# Desmin knock-out versus wild-type mouse left ventricle proteome

Left ventricular heart tissue from six-month-old mice lacking desmin was compared with that of wild-type siblings. Desmin is the muscle-specific intermediate filament that links sarcomeres at the Z-disc to the sarcolemma, nucleus and mitochondria; its loss in mice causes a cardiomyopathy with abnormal mitochondria, and human desmin mutations cause cardiomyopathies and myopathies.

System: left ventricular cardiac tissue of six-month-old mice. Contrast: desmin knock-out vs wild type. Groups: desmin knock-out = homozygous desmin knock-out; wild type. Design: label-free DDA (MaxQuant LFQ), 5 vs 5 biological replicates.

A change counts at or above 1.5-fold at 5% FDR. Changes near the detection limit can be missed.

Of 771 proteins compared, 37 were higher and 17 lower in “desmin knock-out” than in “wild type”.

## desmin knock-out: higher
- Xirp2 Xin actin-binding repeat-containing protein 2 [Q4U4S6] | 6.6x, 5/5 agree
- Prelp Prolargin [Q9JK53] | 4.4x, 4/4 agree
- Myh7 Myosin-7 [Q91Z83] | 4.3x, 5/5 agree
- Lum Lumican [P51885] | 2.9x, 5/5 agree
- Gpx3 Glutathione peroxidase 3 [P46412] | 2.7x, 5/5 agree
- Xirp1 Xin actin-binding repeat-containing protein 1 [O70373] | 2.7x, 5/5 agree
- Dcn Decorin [P28654] | 2.4x, 5/5 agree
- Nrap Nebulin-related-anchoring protein [Q80XB4] | 2.4x, 5/5 agree
- Actb/Actg1 Actin, cytoplasmic 1 [P60710] | 2.4x, 5/5 agree
- Vim Vimentin [P20152] | 2.2x, 5/5 agree
- Fhl1 Four and a half LIM domains protein 1 [P97447] | 2.2x, 5/5 agree
- Tubb5 Tubulin beta-5 chain [P99024] | 1.9x, 3/3 agree
- Plg Plasminogen [P20918] | 1.9x, 5/5 agree
- Cap1 Adenylyl cyclase-associated protein 1 [P40124] | 1.8x, 5/5 agree
- Septin2 Septin-2 [P42208] | 1.8x, 5/5 agree
- Anxa2 Annexin A2 [P07356] | 1.8x, 5/5 agree
- Myh9 Myosin-9 [Q8VDD5] | 1.7x, 5/5 agree
- Alb Albumin [P07724] | 1.7x, 5/5 agree
- Septin7 Septin-7 [O55131] | 1.7x, 5/5 agree
- Pfkp ATP-dependent 6-phosphofructokinase, platelet type [Q9WUA3] | 1.7x, 4/4 agree
- P4hb Protein disulfide-isomerase [P09103] | 1.7x, 5/5 agree
- Myl6 Myosin light polypeptide 6 [Q60605] | 1.6x, 5/5 agree
- Dstn Destrin [Q9R0P5] | 1.6x, 4/4 agree
- Cyb5r3 NADH-cytochrome b5 reductase 3 [Q9DCN2] | 1.6x, 5/5 agree
- Cltc Clathrin heavy chain 1 [Q68FD5] | 1.6x, 5/5 agree
- Lgals1 Galectin-1 [P16045] | 1.6x, 5/5 agree
- Eef1d Elongation factor 1-delta [P57776] | 1.6x, 4/4 agree
- Myl12b Myosin regulatory light chain 12B [Q3THE2] | 1.6x, 5/5 agree
- Psmd2 26S proteasome non-ATPase regulatory subunit 2 [Q8VDM4] | 1.6x, 5/5 agree
- Tf Serotransferrin [Q921I1] | 1.5x, 5/5 agree
- Cndp2 Cytosolic non-specific dipeptidase [Q9D1A2] | 1.5x, 5/5 agree
- Arhgdia Rho GDP-dissociation inhibitor 1 [Q99PT1] | 1.5x, 5/5 agree
- Pdia3 Protein disulfide-isomerase A3 [P27773] | 1.5x, 5/5 agree
- Myot Myotilin [Q9JIF9] | 1.5x, 5/5 agree

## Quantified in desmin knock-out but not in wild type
- Ahnak2 [F7CVJ5] | 5/5 replicates
- Dpt Dermatopontin [Q9QZZ6] | 4/5 replicates
- Postn Periostin [Q62009] | 5/5 replicates

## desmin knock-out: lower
- Hrc Histidine rich calcium binding protein [G5E8J6] | 2.6x, 3/3 agree
- Ndufa2 NADH dehydrogenase [ubiquinone] 1 alpha subcomplex subunit 2 [Q9CQ75] | 2.2x, 4/4 agree
- Dglucy D-glutamate cyclase, mitochondrial [Q8BH86] | 2.2x, 5/5 agree
- Cmya5 Cardiomyopathy-associated protein 5 [Q70KF4] | 1.8x, 4/4 agree
- Usp5 Ubiquitin carboxyl-terminal hydrolase 5 [P56399] | 1.7x, 2/2 agree
- Acaa2 3-ketoacyl-CoA thiolase, mitochondrial [Q8BWT1] | 1.7x, 4/5 agree
- Atp1a2/Atp1a3 Sodium/potassium-transporting ATPase subunit alpha-2 [Q6PIE5] | 1.7x, 5/5 agree
- Art3 Ecto-ADP-ribosyltransferase 3 [Q8R2G4] | 1.6x, 5/5 agree
- Impa2 Inositol monophosphatase 2 [Q91UZ5] | 1.6x, 2/2 agree
- Ndufa12 NADH dehydrogenase [ubiquinone] 1 alpha subcomplex subunit 12 [Q7TMF3] | 1.6x, 5/5 agree
- Ppp1r3a Protein phosphatase 1 regulatory subunit 3A [Q99MR9] | 1.6x, 4/4 agree
- Maob Amine oxidase [flavin-containing] B [Q8BW75] | 1.5x, 5/5 agree
- Auh Methylglutaconyl-CoA hydratase, mitochondrial [Q9JLZ3] | 1.5x, 5/5 agree
- Nfu1 NFU1 iron-sulfur cluster scaffold homolog, mitochondrial [Q9QZ23] | 1.5x, 2/2 agree
- Tnnc1 Troponin C, slow skeletal and cardiac muscles [P19123] | 1.5x, 5/5 agree
- Ech1 Delta(3,5)-Delta(2,4)-dienoyl-CoA isomerase, mitochondrial [O35459] | 1.5x, 5/5 agree
- Mtfp1 Mitochondrial fission process protein 1 [Q9CRB8] | 1.5x, 5/5 agree

Proteins higher in the knock-out include the fetal/slow myosin heavy chain Myh7 and the Xin repeat proteins Xirp1 and Xirp2, markers of cardiac stress and remodelling, together with extracellular matrix proteins (prolargin, lumican, decorin, periostin, dermatopontin) and cytoskeletal proteins such as vimentin, consistent with fibrosis in the diseased myocardium. Proteins lower in the knock-out are enriched for mitochondrial functions, including complex I subunits Ndufa2 and Ndufa12, beta-oxidation enzymes such as Acaa2 and Ech1, and the fission protein Mtfp1. Part of the change may reflect altered tissue composition (more fibroblasts and matrix, fewer mitochondria) rather than changes within cardiomyocytes, and raised albumin and plasminogen may partly reflect blood or plasma proteins in the tissue.